**Proteins in pooled bronchoalveolar lavage cell pellets from human non-cystic fibrosis airway disease controls with high microbial diversity (1 to 230 of 4604)**

Bronchoalveolar lavage fluid from patients with respiratory conditions other than cystic fibrosis was centrifuged, and the cell pellets were lysed and pooled. Patients went into this pool because 16S rRNA sequencing showed high microbial diversity in their airways. The digest was fractionated at high pH and searched against a combined human and bacterial protein database, so both host and microbial proteins can appear.

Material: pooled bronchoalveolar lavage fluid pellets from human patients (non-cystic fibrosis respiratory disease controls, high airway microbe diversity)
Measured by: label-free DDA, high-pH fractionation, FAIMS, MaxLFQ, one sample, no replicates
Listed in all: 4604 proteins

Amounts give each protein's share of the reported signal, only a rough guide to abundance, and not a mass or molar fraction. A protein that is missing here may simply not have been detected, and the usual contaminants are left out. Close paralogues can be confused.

{"gene": "SFTPA2", "protein_id": "Q8IWL1", "abundance (ppm)": 240000}
{"gene": "H4C1", "protein_id": "P62805", "abundance (ppm)": 57000}
{"gene": "HBB", "protein_id": "P68871", "abundance (ppm)": 43000}
{"gene": "ACTB", "protein_id": "P60709", "abundance (ppm)": 34000}
{"gene": "VIM", "protein_id": "P08670", "abundance (ppm)": 23000}
{"gene": "HBA1", "protein_id": "P69905", "abundance (ppm)": 16000}
{"gene": "BPIFB1", "protein_id": "Q8TDL5", "abundance (ppm)": 13000}
{"gene": "MUC5AC", "protein_id": "P98088", "abundance (ppm)": 11000}
{"gene": "ALB", "protein_id": "P02768", "abundance (ppm)": 9300}
{"gene": "NAPSA", "protein_id": "O96009", "abundance (ppm)": 7700}
{"gene": "H2AC20", "protein_id": "Q16777", "abundance (ppm)": 7000}
{"gene": "SFTPB", "protein_id": "P07988", "abundance (ppm)": 6600}
{"gene": "RAP1B", "protein_id": "P61224", "abundance (ppm)": 6500}
{"gene": "TUBA1B", "protein_id": "P68363", "abundance (ppm)": 5700}
{"gene": "TUBB4B", "protein_id": "P68371", "abundance (ppm)": 5600}
{"gene": "CTSG", "protein_id": "P08311", "abundance (ppm)": 5100}
{"gene": "SERPINA1", "protein_id": "P01009", "abundance (ppm)": 5000}
{"gene": "IGKC", "protein_id": "P01834", "abundance (ppm)": 4700}
{"gene": "LTF", "protein_id": "P02788", "abundance (ppm)": 4600}
{"gene": "H2BC26", "protein_id": "Q8N257", "abundance (ppm)": 4100}
{"gene": "LGALS3BP", "protein_id": "Q08380", "abundance (ppm)": 4100}
{"gene": "ANXA2", "protein_id": "P07355", "abundance (ppm)": 3900}
{"gene": "C3", "protein_id": "P01024", "abundance (ppm)": 3700}
{"gene": "PPIA", "protein_id": "P62937", "abundance (ppm)": 3500}
{"gene": "H3C15", "protein_id": "Q71DI3", "abundance (ppm)": 3300}
{"gene": "GCA", "protein_id": "P28676", "abundance (ppm)": 3000}
{"gene": "KRT19", "protein_id": "P08727", "abundance (ppm)": 2900}
{"gene": "IGHA1", "protein_id": "P01876", "abundance (ppm)": 2900}
{"gene": "PFN1", "protein_id": "P07737", "abundance (ppm)": 2700}
{"gene": "ATP5F1B", "protein_id": "P06576", "abundance (ppm)": 2600}
{"gene": "ELANE", "protein_id": "P08246", "abundance (ppm)": 2500}
{"gene": "MPO", "protein_id": "P05164", "abundance (ppm)": 2500}
{"gene": "MYL6", "protein_id": "P60660", "abundance (ppm)": 2500}
{"gene": "PRDX1", "protein_id": "Q06830", "abundance (ppm)": 2500}
{"gene": "ANXA5", "protein_id": "P08758", "abundance (ppm)": 2400}
{"gene": "TPM3", "protein_id": "P06753", "abundance (ppm)": 2400}
{"gene": "YWHAZ", "protein_id": "P63104", "abundance (ppm)": 2300}
{"gene": "HSPA5", "protein_id": "P11021", "abundance (ppm)": 2200}
{"gene": "ANXA1", "protein_id": "P04083", "abundance (ppm)": 2200}
{"gene": "APOA1", "protein_id": "P02647", "abundance (ppm)": 2200}
{"gene": "HSPA8", "protein_id": "P11142", "abundance (ppm)": 2100}
{"gene": "CORO1A", "protein_id": "P31146", "abundance (ppm)": 2100}
{"gene": "GLIPR2", "protein_id": "Q9H4G4", "abundance (ppm)": 2100}
{"gene": "GAPDH", "protein_id": "P04406", "abundance (ppm)": 2100}
{"gene": "H3-7", "protein_id": "Q5TEC6", "abundance (ppm)": 2100}
{"gene": "VDAC1", "protein_id": "P21796", "abundance (ppm)": 2000}
{"gene": "EEF1A1", "protein_id": "P68104", "abundance (ppm)": 2000}
{"gene": "GSTP1", "protein_id": "P09211", "abundance (ppm)": 1900}
{"gene": "PIGR", "protein_id": "P01833", "abundance (ppm)": 1900}
{"gene": "CBF90_16075", "protein_id": "A0A2D0ABQ9", "abundance (ppm)": 1700}
{"gene": "MYH9", "protein_id": "P35579", "abundance (ppm)": 1700}
{"gene": "S100A12", "protein_id": "P80511", "abundance (ppm)": 1700}
{"gene": "PKM", "protein_id": "P14618", "abundance (ppm)": 1700}
{"gene": "GSN", "protein_id": "P06396", "abundance (ppm)": 1700}
{"gene": "LGALS3", "protein_id": "P17931", "abundance (ppm)": 1700}
{"gene": "SFTPD", "protein_id": "P35247", "abundance (ppm)": 1700}
{"gene": "HSP90AA1", "protein_id": "P07900", "abundance (ppm)": 1600}
{"gene": "BPI", "protein_id": "P17213", "abundance (ppm)": 1600}
{"gene": "C1QC", "protein_id": "P02747", "abundance (ppm)": 1600}
{"gene": "TUBB", "protein_id": "P07437", "abundance (ppm)": 1600}
{"gene": "P4HB", "protein_id": "P07237", "abundance (ppm)": 1500}
{"gene": "H1-5", "protein_id": "P16401", "abundance (ppm)": 1500}
{"gene": "H1-4", "protein_id": "P10412", "abundance (ppm)": 1400}
{"gene": "H2BC12", "protein_id": "O60814", "abundance (ppm)": 1400}
{"gene": "STOM", "protein_id": "P27105", "abundance (ppm)": 1400}
{"gene": "AGR2", "protein_id": "O95994", "abundance (ppm)": 1400}
{"gene": "H3-3A", "protein_id": "P84243", "abundance (ppm)": 1400}
{"gene": "ANXA4", "protein_id": "P09525", "abundance (ppm)": 1400}
{"gene": "ACTN1", "protein_id": "P12814", "abundance (ppm)": 1400}
{"gene": "APOC1", "protein_id": "P02654", "abundance (ppm)": 1400}
{"gene": "TGFBI", "protein_id": "Q15582", "abundance (ppm)": 1300}
{"gene": "CD44", "protein_id": "P16070", "abundance (ppm)": 1300}
{"gene": "ANXA6", "protein_id": "P08133", "abundance (ppm)": 1300}
{"gene": "TF", "protein_id": "P02787", "abundance (ppm)": 1300}
{"gene": "ATP5F1A", "protein_id": "P25705", "abundance (ppm)": 1300}
{"gene": "ENO1", "protein_id": "P06733", "abundance (ppm)": 1300}
{"gene": "S100A8", "protein_id": "P05109", "abundance (ppm)": 1300}
{"gene": "HLA-DRA", "protein_id": "P01903", "abundance (ppm)": 1200}
{"gene": "ALDH2", "protein_id": "P05091", "abundance (ppm)": 1200}
{"gene": "ITGB2", "protein_id": "A0A494C0X7", "abundance (ppm)": 1200}
{"gene": "PDIA3", "protein_id": "P30101", "abundance (ppm)": 1200}
{"gene": "APOC3", "protein_id": "P02656", "abundance (ppm)": 1200}
{"gene": "AZU1", "protein_id": "P20160", "abundance (ppm)": 1200}
{"gene": "ALDH1A1", "protein_id": "P00352", "abundance (ppm)": 1200}
{"gene": "GNAI2", "protein_id": "P04899", "abundance (ppm)": 1200}
{"gene": "HLA-C", "protein_id": "P10321", "abundance (ppm)": 1100}
{"gene": "SAA2-SAA4", "protein_id": "A0A096LPE2", "abundance (ppm)": 1100}
{"gene": "RAB5C", "protein_id": "P51148", "abundance (ppm)": 1100}
{"gene": "RAB44", "protein_id": "Q7Z6P3", "abundance (ppm)": 1100}
{"gene": "C4B", "protein_id": "P0C0L5", "abundance (ppm)": 1000}
{"gene": "MSN", "protein_id": "P26038", "abundance (ppm)": 1000}
{"gene": "PDIA6", "protein_id": "Q15084", "abundance (ppm)": 1000}
{"gene": "RAC2", "protein_id": "P15153", "abundance (ppm)": 1000}
{"gene": "IDH2", "protein_id": "P48735", "abundance (ppm)": 1000}
{"gene": "CTSD", "protein_id": "P07339", "abundance (ppm)": 1000}
{"gene": "CAT", "protein_id": "P04040", "abundance (ppm)": 990}
{"gene": "HLA-DRB1", "protein_id": "P01911", "abundance (ppm)": 980}
{"gene": "HSPB1", "protein_id": "P04792", "abundance (ppm)": 960}
{"gene": "SERPINB1", "protein_id": "P30740", "abundance (ppm)": 960}
{"gene": "SRSF3", "protein_id": "P84103", "abundance (ppm)": 950}
{"gene": "ASAH1", "protein_id": "Q13510", "abundance (ppm)": 950}
{"gene": "RPL23", "protein_id": "P62829", "abundance (ppm)": 900}
{"gene": "HSP90B1", "protein_id": "P14625", "abundance (ppm)": 900}
{"gene": "APMAP", "protein_id": "Q9HDC9", "abundance (ppm)": 890}
{"gene": "FLNA", "protein_id": "P21333", "abundance (ppm)": 890}
{"gene": "PGK1", "protein_id": "P00558", "abundance (ppm)": 870}
{"gene": "ANXA11", "protein_id": "P50995", "abundance (ppm)": 860}
{"gene": "CFL1", "protein_id": "P23528", "abundance (ppm)": 850}
{"gene": "CAPG", "protein_id": "P40121", "abundance (ppm)": 850}
{"gene": "VTN", "protein_id": "P04004", "abundance (ppm)": 850}
{"gene": "VDAC2", "protein_id": "P45880", "abundance (ppm)": 840}
{"gene": "LDHB", "protein_id": "P07195", "abundance (ppm)": 840}
{"gene": "QSOX1", "protein_id": "O00391", "abundance (ppm)": 830}
{"gene": "HADHB", "protein_id": "P55084", "abundance (ppm)": 830}
{"gene": "ITIH2", "protein_id": "P19823", "abundance (ppm)": 820}
{"gene": "HADHA", "protein_id": "P40939", "abundance (ppm)": 810}
{"gene": "PCBP1", "protein_id": "Q15365", "abundance (ppm)": 810}
{"gene": "SCGB3A1", "protein_id": "Q96QR1", "abundance (ppm)": 800}
{"gene": "PRTN3", "protein_id": "P24158", "abundance (ppm)": 800}
{"gene": "GNB2", "protein_id": "P62879", "abundance (ppm)": 800}
{"gene": "CYBB", "protein_id": "P04839", "abundance (ppm)": 780}
{"gene": "SERPING1", "protein_id": "P05155", "abundance (ppm)": 780}
{"gene": "CYBA", "protein_id": "P13498", "abundance (ppm)": 780}
{"gene": "RAB1B", "protein_id": "Q9H0U4", "abundance (ppm)": 780}
{"gene": "GSTA1", "protein_id": "P08263", "abundance (ppm)": 750}
{"gene": "HSPA9", "protein_id": "P38646", "abundance (ppm)": 740}
{"gene": "IGKV3-15", "protein_id": "P01624", "abundance (ppm)": 740}
{"gene": "CAPS", "protein_id": "Q13938", "abundance (ppm)": 740}
{"gene": "TUFM", "protein_id": "P49411", "abundance (ppm)": 730}
{"gene": "ATP5PO", "protein_id": "P48047", "abundance (ppm)": 720}
{"gene": "LMAN1", "protein_id": "P49257", "abundance (ppm)": 720}
{"gene": "RNASE3", "protein_id": "P12724", "abundance (ppm)": 700}
{"gene": "FTL", "protein_id": "P02792", "abundance (ppm)": 690}
{"gene": "ANXA3", "protein_id": "P12429", "abundance (ppm)": 690}
{"gene": "PPIB", "protein_id": "P23284", "abundance (ppm)": 690}
{"gene": "HSPA1A", "protein_id": "P0DMV8", "abundance (ppm)": 690}
{"gene": "C9", "protein_id": "P02748", "abundance (ppm)": 670}
{"gene": "TKT", "protein_id": "P29401", "abundance (ppm)": 670}
{"gene": "ACTC1", "protein_id": "P68032", "abundance (ppm)": 670}
{"gene": "ERP29", "protein_id": "P30040", "abundance (ppm)": 670}
{"gene": "ARL8A", "protein_id": "Q96BM9", "abundance (ppm)": 670}
{"gene": "SQOR", "protein_id": "Q9Y6N5", "abundance (ppm)": 660}
{"gene": "NCEH1", "protein_id": "Q6PIU2", "abundance (ppm)": 660}
{"gene": "EPX", "protein_id": "P11678", "abundance (ppm)": 660}
{"gene": "SLC4A1", "protein_id": "P02730", "abundance (ppm)": 650}
{"gene": "MUC5B", "protein_id": "Q9HC84", "abundance (ppm)": 650}
{"gene": "ACTN4", "protein_id": "O43707", "abundance (ppm)": 640}
{"gene": "LTA4H", "protein_id": "P09960", "abundance (ppm)": 640}
{"gene": "TES", "protein_id": "Q9UGI8", "abundance (ppm)": 640}
{"gene": "UQCRC1", "protein_id": "P31930", "abundance (ppm)": 630}
{"gene": "VCP", "protein_id": "P55072", "abundance (ppm)": 630}
{"gene": "S100A9", "protein_id": "P06702", "abundance (ppm)": 620}
{"gene": "CLIC1", "protein_id": "O00299", "abundance (ppm)": 620}
{"gene": "APOE", "protein_id": "P02649", "abundance (ppm)": 620}
{"gene": "RPN1", "protein_id": "P04843", "abundance (ppm)": 610}
{"gene": "IGHV3-21", "protein_id": "A0A0B4J1V1", "abundance (ppm)": 610}
{"gene": "PRDX3", "protein_id": "P30048", "abundance (ppm)": 610}
{"gene": "KCTD16", "protein_id": "Q68DU8", "abundance (ppm)": 610}
{"gene": "IQGAP1", "protein_id": "P46940", "abundance (ppm)": 600}
{"gene": "TGM2", "protein_id": "P21980", "abundance (ppm)": 600}
{"gene": "KRT8", "protein_id": "P05787", "abundance (ppm)": 590}
{"gene": "SLC25A5", "protein_id": "P05141", "abundance (ppm)": 590}
{"gene": "LCP1", "protein_id": "P13796", "abundance (ppm)": 590}
{"gene": "ACTA1", "protein_id": "P68133", "abundance (ppm)": 590}
{"gene": "IGKV3-20", "protein_id": "P01619", "abundance (ppm)": 580}
{"gene": "ARL8B", "protein_id": "Q9NVJ2", "abundance (ppm)": 570}
{"gene": "HSPD1", "protein_id": "P10809", "abundance (ppm)": 570}
{"gene": "MUC1", "protein_id": "A0A087WWM1", "abundance (ppm)": 560}
{"gene": "IGHV3-23", "protein_id": "P01764", "abundance (ppm)": 550}
{"gene": "RPL12", "protein_id": "P30050", "abundance (ppm)": 550}
{"gene": "CES1", "protein_id": "P23141", "abundance (ppm)": 540}
{"gene": "RPL7", "protein_id": "P18124", "abundance (ppm)": 540}
{"gene": "EZR", "protein_id": "P15311", "abundance (ppm)": 530}
{"gene": "TPP1", "protein_id": "O14773", "abundance (ppm)": 530}
{"gene": "FGA", "protein_id": "P02671", "abundance (ppm)": 520}
{"gene": "PLEC", "protein_id": "Q15149", "abundance (ppm)": 520}
{"gene": "SERPIND1", "protein_id": "P05546", "abundance (ppm)": 520}
{"gene": "HP", "protein_id": "P00738", "abundance (ppm)": 500}
{"gene": "UQCRFS1", "protein_id": "P47985", "abundance (ppm)": 500}
{"gene": "NAMPT", "protein_id": "P43490", "abundance (ppm)": 500}
{"gene": "CAPZB", "protein_id": "P47756", "abundance (ppm)": 500}
{"gene": "LDHA", "protein_id": "P00338", "abundance (ppm)": 500}
{"gene": "ATP6V1B2", "protein_id": "P21281", "abundance (ppm)": 490}
{"gene": "IGKV4-1", "protein_id": "P06312", "abundance (ppm)": 490}
{"gene": "A2M", "protein_id": "P01023", "abundance (ppm)": 490}
{"gene": "CANX", "protein_id": "P27824", "abundance (ppm)": 490}
{"gene": "ACTR2", "protein_id": "P61160", "abundance (ppm)": 480}
{"gene": "AHSG", "protein_id": "P02765", "abundance (ppm)": 480}
{"gene": "PGD", "protein_id": "P52209", "abundance (ppm)": 480}
{"gene": "CLTC", "protein_id": "Q00610", "abundance (ppm)": 470}
{"gene": "MDH2", "protein_id": "P40926", "abundance (ppm)": 460}
{"gene": "PHB2", "protein_id": "Q99623", "abundance (ppm)": 450}
{"gene": "ALDOA", "protein_id": "P04075", "abundance (ppm)": 450}
{"gene": "MNDA", "protein_id": "P41218", "abundance (ppm)": 450}
{"gene": "CYB5A", "protein_id": "P00167", "abundance (ppm)": 450}
{"gene": "EEF2", "protein_id": "P13639", "abundance (ppm)": 450}
{"gene": "IGLL5", "protein_id": "B9A064", "abundance (ppm)": 440}
{"gene": "ATP1A1", "protein_id": "P05023", "abundance (ppm)": 440}
{"gene": "A1BG", "protein_id": "P04217", "abundance (ppm)": 440}
{"gene": "CAP1", "protein_id": "Q01518", "abundance (ppm)": 440}
{"gene": "RAB18", "protein_id": "Q9NP72", "abundance (ppm)": 430}
{"gene": "HSP90AB1", "protein_id": "P08238", "abundance (ppm)": 430}
{"gene": "DECR1", "protein_id": "Q16698", "abundance (ppm)": 430}
{"gene": "DDOST", "protein_id": "P39656", "abundance (ppm)": 430}
{"gene": "SDHB", "protein_id": "P21912", "abundance (ppm)": 430}
{"gene": "HNRNPK", "protein_id": "P61978", "abundance (ppm)": 430}
{"gene": "COX6C", "protein_id": "P09669", "abundance (ppm)": 420}
{"gene": "ARPC2", "protein_id": "O15144", "abundance (ppm)": 420}
{"gene": "RETN", "protein_id": "Q9HD89", "abundance (ppm)": 420}
{"gene": "LCN2", "protein_id": "P80188", "abundance (ppm)": 420}
{"gene": "FGB", "protein_id": "P02675", "abundance (ppm)": 420}
{"gene": "WDR1", "protein_id": "O75083", "abundance (ppm)": 420}
{"gene": "ARPC4", "protein_id": "P59998", "abundance (ppm)": 410}
{"gene": "ARHGDIA", "protein_id": "P52565", "abundance (ppm)": 410}
{"gene": "PSME2", "protein_id": "Q9UL46", "abundance (ppm)": 400}
{"gene": "MACROH2A1", "protein_id": "O75367", "abundance (ppm)": 400}
{"gene": "CPNE3", "protein_id": "O75131", "abundance (ppm)": 400}
{"gene": "SLC25A11", "protein_id": "Q02978", "abundance (ppm)": 400}
{"gene": "PLG", "protein_id": "P00747", "abundance (ppm)": 400}
{"gene": "EHD1", "protein_id": "Q9H4M9", "abundance (ppm)": 400}
{"gene": "CDK5", "protein_id": "Q00535", "abundance (ppm)": 400}
{"gene": "GLUD1", "protein_id": "P00367", "abundance (ppm)": 390}
{"gene": "IGLV3-25", "protein_id": "P01717", "abundance (ppm)": 390}
{"gene": "TLN1", "protein_id": "Q9Y490", "abundance (ppm)": 390}
{"gene": "BCAP31", "protein_id": "P51572", "abundance (ppm)": 390}
{"gene": "ABHD14B", "protein_id": "Q96IU4", "abundance (ppm)": 390}
{"gene": "ANXA7", "protein_id": "P20073", "abundance (ppm)": 390}
{"gene": "ATP5PB", "protein_id": "P24539", "abundance (ppm)": 390}
{"gene": "TTR", "protein_id": "P02766", "abundance (ppm)": 380}
{"gene": "TFRC", "protein_id": "P02786", "abundance (ppm)": 380}

Pulmonary surfactant protein A2 leads the list, with surfactant protein B and napsin A, which processes surfactant protein B in alveolar type II cells, also near the top. Neutrophil granule proteins (cathepsin G, neutrophil elastase, myeloperoxidase, grancalcin) and airway secretory proteins such as MUC5AC and BPIFB1 sit alongside them. Abundant haemoglobin shows that the lavage carried blood. Values are each protein's share of total protein intensity in one pool made from 16 patients, not absolute amounts.